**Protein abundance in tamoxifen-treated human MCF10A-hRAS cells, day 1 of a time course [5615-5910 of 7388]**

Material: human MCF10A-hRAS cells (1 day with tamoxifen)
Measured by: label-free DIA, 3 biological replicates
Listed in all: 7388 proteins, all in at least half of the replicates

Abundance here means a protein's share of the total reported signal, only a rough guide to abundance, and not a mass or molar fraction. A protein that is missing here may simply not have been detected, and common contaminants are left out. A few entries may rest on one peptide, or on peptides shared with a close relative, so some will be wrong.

GNA15 (Guanine nucleotide-binding protein subunit alpha-15): 2.2 ppm; CCDC90B (Coiled-coil domain-containing protein 90B, mitochondrial): 2.2 ppm; PKHD1 (Fibrocystin): 2.2 ppm, detected in 2 of 3; WASHC2C (WASH complex subunit 2C): 2.2 ppm; PHF2 (Lysine-specific demethylase PHF2): 2.2 ppm; MAPK8 (Mitogen-activated protein kinase 8): 2.2 ppm; CASD1 (N-acetylneuraminate 9-O-acetyltransferase): 2.2 ppm; GFER (FAD-linked sulfhydryl oxidase ALR): 2.2 ppm; STEEP1 (STING ER exit protein): 2.2 ppm; DHX34 (Probable ATP-dependent RNA helicase DHX34): 2.2 ppm; FBXL8 (F-box/LRR-repeat protein 8): 2.2 ppm; FUNDC1 (FUN14 domain-containing protein 1): 2.2 ppm; NHSL1 (NHS-like protein 1): 2.2 ppm; CDK16 (Cyclin-dependent kinase 16): 2.2 ppm; RAB26 (Ras-related protein Rab-26): 2.2 ppm, detected in 2 of 3; RALGAPA2 (Ral GTPase-activating protein subunit alpha-2): 2.2 ppm; TRIP12 (E3 ubiquitin-protein ligase TRIP12): 2.2 ppm; CTDSP1 (Carboxy-terminal domain RNA polymerase II polypeptide A small phosphatase 1): 2.2 ppm; SS18L2 (SS18-like protein 2): 2.2 ppm; COBL (Protein cordon-bleu): 2.2 ppm; BCKDHB (2-oxoisovalerate dehydrogenase subunit beta, mitochondrial): 2.2 ppm; PPP1R3D (Protein phosphatase 1 regulatory subunit 3D): 2.2 ppm; DAPK3 (Death-associated protein kinase 3): 2.2 ppm.
EPN3 (Epsin-3): 2.2 ppm; ZFP91 (E3 ubiquitin-protein ligase ZFP91): 2.2 ppm; Mgu (Uroporphyrinogen-III synthase): 2.2 ppm; SH2D2A (SH2 domain-containing protein 2A): 2.2 ppm; TGFB1I1 (Transforming growth factor beta-1-induced transcript 1 protein): 2.2 ppm; NDUFB7 (NADH dehydrogenase [ubiquinone] 1 beta subcomplex subunit 7): 2.2 ppm; SMAGP (Small cell adhesion glycoprotein): 2.2 ppm; COL6A1 (Collagen alpha-1(VI) chain): 2.2 ppm; SESN2 (Sestrin-2): 2.2 ppm; TBPL1 (TATA box-binding protein-like 1): 2.2 ppm; GHDC (GH3 domain-containing protein): 2.2 ppm; TLK1 (Serine/threonine-protein kinase tousled-like 1): 2.2 ppm; ZHX3 (Zinc fingers and homeoboxes protein 3): 2.2 ppm; RNF170 (E3 ubiquitin-protein ligase RNF170): 2.2 ppm; CD320 (CD320 antigen): 2.2 ppm; ATP6V0D2 (V-type proton ATPase subunit d 2): 2.2 ppm; SPTBN4 (Spectrin beta chain, non-erythrocytic 4): 2.2 ppm; GPATCH11 (G patch domain-containing protein 11): 2.1 ppm; SIPA1L3 (Signal-induced proliferation-associated 1-like protein 3): 2.1 ppm; ATP11C (Phospholipid-transporting ATPase IG): 2.1 ppm; GBP2 (Guanylate-binding protein 2): 2.1 ppm; DNAJC16 (DnaJ homolog subfamily C member 16): 2.1 ppm; SERINC1 (Serine incorporator 1): 2.1 ppm.
TNFRSF12A (Tumor necrosis factor receptor superfamily member 12A): 2.1 ppm; PRSS23 (Serine protease 23): 2.1 ppm; WDR73 (Integrator complex assembly factor WDR73): 2.1 ppm; IREB2 (Iron-responsive element-binding protein 2): 2.1 ppm; ZMAT2 (Zinc finger matrin-type protein 2): 2.1 ppm; ERICH1 (Glutamate-rich protein 1): 2.1 ppm; RAC3 (Ras-related C3 botulinum toxin substrate 3): 2.1 ppm; OAS1 (2'-5'-oligoadenylate synthase 1): 2.1 ppm; AMOTL1 (Angiomotin-like protein 1): 2.1 ppm, detected in 2 of 3; TTYH3 (Protein tweety homolog 3): 2.1 ppm; PHYKPL (5-phosphohydroxy-L-lysine phospho-lyase): 2.1 ppm; NKIRAS2 (NF-kappa-B inhibitor-interacting Ras-like protein 2): 2.1 ppm; WDR37 (WD repeat-containing protein 37): 2.1 ppm; CACUL1 (CDK2-associated and cullin domain-containing protein 1): 2.1 ppm; SNUPN (Snurportin-1): 2.1 ppm; RAPGEF1 (Rap guanine nucleotide exchange factor 1): 2.1 ppm; OSTM1 (Osteopetrosis-associated transmembrane protein 1): 2.1 ppm; STARD3NL (STARD3 N-terminal-like protein): 2.1 ppm; KXD1 (KxDL motif-containing protein 1): 2.1 ppm; EBAG9 (Receptor-binding cancer antigen expressed on SiSo cells): 2.1 ppm; DLG5 (Disks large homolog 5): 2.1 ppm; TMEM222 (Transmembrane protein 222): 2.1 ppm; TTC17 (Tetratricopeptide repeat protein 17): 2.1 ppm.
CPNE7 (Copine-7): 2.1 ppm; FHL3 (Four and a half LIM domains protein 3): 2.1 ppm; SMIM20 (Small integral membrane protein 20): 2.1 ppm; ITM2B (Integral membrane protein 2B): 2.1 ppm; INO80C (INO80 complex subunit C): 2.1 ppm; PRXL2C (Peroxiredoxin-like 2C): 2.1 ppm; NDUFAF5 (Arginine-hydroxylase NDUFAF5, mitochondrial): 2.1 ppm; NGLY1 (Peptide-N(4)-(N-acetyl-beta-glucosaminyl)asparagine amidase): 2.1 ppm; ZFYVE26 (Zinc finger FYVE domain-containing protein 26): 2.1 ppm; NAA16 (N-alpha-acetyltransferase 16, NatA auxiliary subunit): 2.1 ppm; LETMD1 (LETM1 domain-containing protein 1): 2.1 ppm; DMAC1 (Distal membrane-arm assembly complex protein 1): 2.1 ppm; IL1B (Interleukin-1 beta): 2.1 ppm, detected in 2 of 3; ELL (RNA polymerase II elongation factor ELL): 2.1 ppm; POMK (Protein O-mannose kinase): 2.1 ppm; FITM2 (Acyl-coenzyme A diphosphatase FITM2): 2.1 ppm; NOPCHAP1 (NOP protein chaperone 1): 2.1 ppm; ANKRD39 (Ankyrin repeat domain-containing protein 39): 2.1 ppm; SLU7 (Pre-mRNA-splicing factor SLU7): 2.1 ppm; MREG (Melanoregulin): 2.1 ppm; MUL1 (Mitochondrial ubiquitin ligase activator of NFKB 1): 2 ppm; DNTTIP1 (Deoxynucleotidyltransferase terminal-interacting protein 1): 2 ppm; MCUB (Calcium uniporter regulatory subunit MCUb, mitochondrial): 2 ppm.
CHCHD5 (Coiled-coil-helix-coiled-coil-helix domain-containing protein 5): 2 ppm; SAC3D1 (SAC3 domain-containing protein 1): 2 ppm; B4GALT7 (Beta-1,4-galactosyltransferase 7): 2 ppm; TBC1D8B (TBC1 domain family member 8B): 2 ppm; DCP1B (mRNA-decapping enzyme 1B): 2 ppm; DPY19L1 (Probable C-mannosyltransferase DPY19L1): 2 ppm; TMEM40 (Transmembrane protein 40): 2 ppm; GCAT (2-amino-3-ketobutyrate coenzyme A ligase, mitochondrial): 2 ppm; HMGN4 (High mobility group nucleosome-binding domain-containing protein 4): 2 ppm; SORL1 (Sortilin-related receptor): 2 ppm; BLOC1S4 (Biogenesis of lysosome-related organelles complex 1 subunit 4): 2 ppm; MAN2A2 (Alpha-mannosidase 2x): 2 ppm; PLA2G15 (Lysosomal phospholipase A and acyltransferase): 2 ppm; MED21 (Mediator of RNA polymerase II transcription subunit 21): 2 ppm; TMEM41B (Transmembrane protein 41B): 2 ppm; ZNRF2 (E3 ubiquitin-protein ligase ZNRF2): 2 ppm; DMXL2 (DmX-like protein 2): 2 ppm; POGLUT3 (Protein O-glucosyltransferase 3): 2 ppm; C1orf52 (UPF0690 protein C1orf52): 2 ppm; POLR3K (DNA-directed RNA polymerase III subunit RPC10): 2 ppm; CDC37L1 (Hsp90 co-chaperone Cdc37-like 1): 2 ppm; CD151 (CD151 antigen): 2 ppm; LENG8 (Leukocyte receptor cluster member 8): 2 ppm.
ERCC4 (DNA repair endonuclease XPF): 2 ppm; POLR2M (DNA-directed RNA polymerase II subunit GRINL1A, isoforms 4/5): 2 ppm; FRA10AC1 (Protein FRA10AC1): 2 ppm; ASB6 (Ankyrin repeat and SOCS box protein 6): 2 ppm; CHST14 (Carbohydrate sulfotransferase 14): 2 ppm; DPP8 (Dipeptidyl peptidase 8): 2 ppm; KLHL18 (Kelch-like protein 18): 2 ppm; CDYL (Chromodomain Y-like protein): 2 ppm; C2orf69 (Mitochondrial protein C2orf69): 2 ppm; EYA3 (Protein phosphatase EYA3): 2 ppm; TSKU (Tsukushi): 2 ppm; GSTM4 (Glutathione S-transferase Mu 4): 2 ppm; MTX3 (Metaxin-3): 2 ppm; RALGAPA1 (Ral GTPase-activating protein subunit alpha-1): 2 ppm; CCDC88A (Girdin): 2 ppm; ENG (Endoglin): 2 ppm; SLC16A2 (Monocarboxylate transporter 8): 2 ppm; DHRSX (Polyprenol dehydrogenase): 2 ppm; PLPP6 (Polyisoprenoid diphosphate/phosphate phosphohydrolase PLPP6): 2 ppm; ARHGEF11 (Rho guanine nucleotide exchange factor 11): 1.9 ppm; INPP4A (Inositol polyphosphate-4-phosphatase type I A): 1.9 ppm; ALG11 (GDP-Man:Man(3)GlcNAc(2)-PP-Dol alpha-1,2-mannosyltransferase): 1.9 ppm; EHMT2 (Histone-lysine N-methyltransferase EHMT2): 1.9 ppm.
TRIM5 (Tripartite motif-containing protein 5): 1.9 ppm; HSD17B11 (Estradiol 17-beta-dehydrogenase 11): 1.9 ppm; SMC5 (Structural maintenance of chromosomes protein 5): 1.9 ppm; MAP3K2 (Mitogen-activated protein kinase kinase kinase 2): 1.9 ppm; SP1 (Transcription factor Sp1): 1.9 ppm; SLC30A6 (Zinc transporter 6): 1.9 ppm; CRIPT (Cysteine-rich PDZ-binding protein): 1.9 ppm; MBP (Myelin basic protein): 1.9 ppm; PMF1 (Polyamine-modulated factor 1): 1.9 ppm; SCLY (Selenocysteine lyase): 1.9 ppm; UPRT (Uracil phosphoribosyltransferase homolog): 1.9 ppm; KLK6 (Kallikrein-6): 1.9 ppm; NKIRAS1 (NF-kappa-B inhibitor-interacting Ras-like protein 1): 1.9 ppm; BAG4 (BAG family molecular chaperone regulator 4): 1.9 ppm; HAGHL (Hydroxyacylglutathione hydrolase-like protein): 1.9 ppm; AP4S1 (AP-4 complex subunit sigma-1): 1.9 ppm; DENND2D (DENN domain-containing protein 2D): 1.9 ppm; RNASEH1 (Ribonuclease H1): 1.9 ppm; PRKCZ (Protein kinase C zeta type): 1.9 ppm; OGFOD2 (2-oxoglutarate and iron-dependent oxygenase domain-containing protein 2): 1.9 ppm; FUT1 (Galactoside alpha-(1,2)-fucosyltransferase 1): 1.9 ppm, detected in 2 of 3; CDKAL1 (Threonylcarbamoyladenosine tRNA methylthiotransferase): 1.9 ppm; CHPT1 (Cholinephosphotransferase 1): 1.9 ppm.
GLT8D1 (Glycosyltransferase 8 domain-containing protein 1): 1.9 ppm; APOBEC3C (DNA dC->dU-editing enzyme APOBEC-3C): 1.9 ppm; CCDC59 (Thyroid transcription factor 1-associated protein 26): 1.9 ppm; NAAA (N-acylethanolamine-hydrolyzing acid amidase): 1.9 ppm; IFNGR1 (Interferon gamma receptor 1): 1.9 ppm; RNF126 (E3 ubiquitin-protein ligase RNF126): 1.9 ppm; BCL2L12 (Bcl-2-like protein 12): 1.9 ppm; GET1 (Guided entry of tail-anchored proteins factor 1): 1.9 ppm; MFGE8 (Lactadherin): 1.9 ppm; HMGXB4 (HMG domain-containing protein 4): 1.9 ppm; TMEM209 (Transmembrane protein 209): 1.9 ppm; ARB2A (Cotranscriptional regulator ARB2A): 1.9 ppm; RAB24 (Ras-related protein Rab-24): 1.9 ppm; GRB7 (Growth factor receptor-bound protein 7): 1.9 ppm; CYFIP2 (Cytoplasmic FMR1-interacting protein): 1.9 ppm; DDA1 (DET1- and DDB1-associated protein 1): 1.9 ppm; CAMSAP1 (Calmodulin-regulated spectrin-associated protein 1): 1.9 ppm; TIMM10B (Mitochondrial import inner membrane translocase subunit Tim10 B): 1.9 ppm; LYRM1 (LYR motif-containing protein 1): 1.9 ppm; PIP5K1C (Phosphatidylinositol 4-phosphate 5-kinase type-1 gamma): 1.9 ppm; CLK4 (Dual specificity protein kinase CLK4): 1.9 ppm; MALSU1 (Mitochondrial assembly of ribosomal large subunit protein 1): 1.9 ppm; SGPP1 (Sphingosine-1-phosphate phosphatase 1): 1.9 ppm.
CACTIN (Splicing factor Cactin): 1.9 ppm; AUH (Methylglutaconyl-CoA hydratase, mitochondrial): 1.9 ppm; ACTR8 (Actin-related protein 8): 1.9 ppm; DNMBP (Dynamin-binding protein): 1.9 ppm; CEP41 (Centrosomal protein of 41 kDa): 1.9 ppm; FAM13A (Protein FAM13A): 1.9 ppm; ITGB2 (Integrin beta): 1.9 ppm; PCTP (Phosphatidylcholine transfer protein): 1.9 ppm; BNIP3L (BCL2/adenovirus E1B 19 kDa protein-interacting protein 3-like): 1.9 ppm; EDRF1 (Erythroid differentiation-related factor 1): 1.9 ppm; EIF4ENIF1 (Eukaryotic translation initiation factor 4E transporter): 1.9 ppm; NAT14 (Probable N-acetyltransferase 14): 1.9 ppm; SMYD2 (N-lysine methyltransferase SMYD2): 1.9 ppm; CNNM3 (Metal transporter CNNM3): 1.9 ppm; CLSTN1 (Calsyntenin-1): 1.9 ppm; STARD4 (StAR-related lipid transfer protein 4): 1.8 ppm; ACP3 (Prostatic acid phosphatase): 1.8 ppm; RAI1 (Retinoic acid-induced protein 1): 1.8 ppm; TTLL7 (Tubulin polyglutamylase TTLL7): 1.8 ppm; BIRC2 (Baculoviral IAP repeat-containing protein 2): 1.8 ppm; CHDH (Choline dehydrogenase, mitochondrial): 1.8 ppm; PTEN (Phosphatidylinositol 3,4,5-trisphosphate 3-phosphatase and dual-specificity protein phosphatase PTEN): 1.8 ppm; CCDC32 (Coiled-coil domain-containing protein 32): 1.8 ppm.
CENPV (Centromere protein V): 1.8 ppm; IFI30 (Gamma-interferon-inducible lysosomal thiol reductase): 1.8 ppm; AIRIM (AFG2-interacting ribosome maturation factor): 1.8 ppm; CLN3 (Battenin): 1.8 ppm; AGMAT (Guanidino acid hydrolase, mitochondrial): 1.8 ppm; HOMER1 (Homer protein homolog 1): 1.8 ppm; MYC (Myc proto-oncogene protein): 1.8 ppm; SH3BP4 (SH3 domain-binding protein 4): 1.8 ppm; FANCI (Fanconi anemia group I protein): 1.8 ppm; BCL7C (B-cell CLL/lymphoma 7 protein family member C): 1.8 ppm; RCCD1 (RCC1 domain-containing protein 1): 1.8 ppm; CHCHD4 (Mitochondrial intermembrane space import and assembly protein 40): 1.8 ppm; FBXW11 (F-box/WD repeat-containing protein 11): 1.8 ppm; C1GALT1C1 (C1GALT1-specific chaperone 1): 1.8 ppm; PSTPIP2 (Proline-serine-threonine phosphatase-interacting protein 2): 1.8 ppm; TSC22D1 (TSC22 domain family protein 1): 1.8 ppm; ZMYM3 (Zinc finger MYM-type protein 3): 1.8 ppm; RNASET2 (Ribonuclease T2): 1.8 ppm; SPDEF (SAM pointed domain-containing Ets transcription factor): 1.8 ppm, detected in 2 of 3; NR2F6 (Nuclear receptor subfamily 2 group F member 6): 1.8 ppm; TMEM126B (Complex I assembly factor TMEM126B, mitochondrial): 1.8 ppm; DLG3 (Disks large homolog 3): 1.8 ppm; REL (Proto-oncogene c-Rel): 1.8 ppm.
ZYG11B (Protein zyg-11 homolog B): 1.8 ppm; MAPK8IP3 (C-Jun-amino-terminal kinase-interacting protein 3): 1.8 ppm; ANAPC15 (Anaphase-promoting complex subunit 15): 1.8 ppm; MAX (Protein max): 1.8 ppm; SERPINB2 (Plasminogen activator inhibitor 2): 1.8 ppm; USP36 (Ubiquitin carboxyl-terminal hydrolase 36): 1.8 ppm; LTBR (Tumor necrosis factor receptor superfamily member 3): 1.8 ppm; PRAF2 (PRA1 family protein 2): 1.8 ppm; DMAC2 (Distal membrane-arm assembly complex protein 2): 1.8 ppm; DENND6A (Protein DENND6A): 1.8 ppm; ARL6 (ADP-ribosylation factor-like protein 6): 1.8 ppm; CCNY (Cyclin-Y): 1.8 ppm; ABCC5 (ATP-binding cassette sub-family C member 5): 1.8 ppm; TPRN (Taperin): 1.7 ppm; FIG4 (Polyphosphoinositide phosphatase): 1.7 ppm; SGSH (N-sulphoglucosamine sulphohydrolase): 1.7 ppm; TNRC6B (Trinucleotide repeat-containing gene 6B protein): 1.7 ppm; PRXL2B (Prostamide/prostaglandin F synthase): 1.7 ppm; ABAT (4-aminobutyrate aminotransferase, mitochondrial): 1.7 ppm; TMEM167A (Protein kish-A): 1.7 ppm; NANP (N-acylneuraminate-9-phosphatase): 1.7 ppm; TOMM6 (Mitochondrial import receptor subunit TOM6 homolog): 1.7 ppm; FAM32A (Protein FAM32A): 1.7 ppm.
NRM (Nurim): 1.7 ppm; DYRK1A (Dual specificity tyrosine-phosphorylation-regulated kinase 1A): 1.7 ppm; ATF7 (Cyclic AMP-dependent transcription factor ATF-7): 1.7 ppm; CHML (Rab proteins geranylgeranyltransferase component A 2): 1.7 ppm; CNKSR1 (Connector enhancer of kinase suppressor of ras 1): 1.7 ppm; WRN (Bifunctional 3'-5' exonuclease/ATP-dependent helicase WRN): 1.7 ppm; PIP4K2B (Phosphatidylinositol 5-phosphate 4-kinase type-2 beta): 1.7 ppm; C1GALT1 (Glycoprotein-N-acetylgalactosamine 3-beta-galactosyltransferase 1): 1.7 ppm; ALKBH7 (Alpha-ketoglutarate-dependent dioxygenase alkB homolog 7, mitochondrial): 1.7 ppm; MKLN1 (Muskelin): 1.7 ppm; CARMIL2 (Capping protein, Arp2/3 and myosin-I linker protein 2): 1.7 ppm; FAIM (Fas apoptotic inhibitory molecule 1): 1.7 ppm; FRMD8 (FERM domain-containing protein 8): 1.7 ppm; TRMT10A (tRNA methyltransferase 10 homolog A): 1.7 ppm; FBXO30 (F-box only protein 30): 1.7 ppm; SLC9A6 (Sodium/hydrogen exchanger 6): 1.7 ppm; ETNK1 (Ethanolamine kinase 1): 1.7 ppm; PPDPF (Pancreatic progenitor cell differentiation and proliferation factor): 1.7 ppm; SLC67A1 (Solute carrier family 67 member A1): 1.7 ppm; ENTPD2 (Ectonucleoside triphosphate diphosphohydrolase 2): 1.7 ppm; TBP (TATA-box-binding protein): 1.7 ppm; TRIM7 (E3 ubiquitin-protein ligase TRIM7): 1.7 ppm; TIMELESS (Protein timeless homolog): 1.7 ppm.
HMGA2 (High mobility group protein HMGI-C): 1.7 ppm; PRR12 (Proline-rich protein 12): 1.7 ppm; ID1 (DNA-binding protein inhibitor ID-1): 1.7 ppm; MTARC1 (Mitochondrial amidoxime-reducing component 1): 1.7 ppm; COX7B (Cytochrome c oxidase subunit 7B, mitochondrial): 1.7 ppm; SUOX (Sulfite oxidase, mitochondrial): 1.7 ppm; TMEM41A (Transmembrane protein 41A): 1.7 ppm; BTN2A1 (Butyrophilin subfamily 2 member A1): 1.7 ppm; WDR45 (WD repeat domain phosphoinositide-interacting protein 4): 1.7 ppm; ABL2 (Tyrosine-protein kinase ABL2): 1.7 ppm; KAT8 (Histone acetyltransferase KAT8): 1.7 ppm; BLOC1S6 (Biogenesis of lysosome-related organelles complex 1 subunit 6): 1.6 ppm; MRPL52 (Large ribosomal subunit protein mL52): 1.6 ppm; CDS1 (Phosphatidate cytidylyltransferase 1): 1.6 ppm; TMEM184C (Transmembrane protein 184C): 1.6 ppm; USP16 (Ubiquitin carboxyl-terminal hydrolase 16): 1.6 ppm; THAP11 (THAP domain-containing protein 11): 1.6 ppm; BRD3 (Bromodomain-containing protein 3): 1.6 ppm; IGSF8 (Immunoglobulin superfamily member 8): 1.6 ppm; UBASH3B (Ubiquitin-associated and SH3 domain-containing protein B): 1.6 ppm.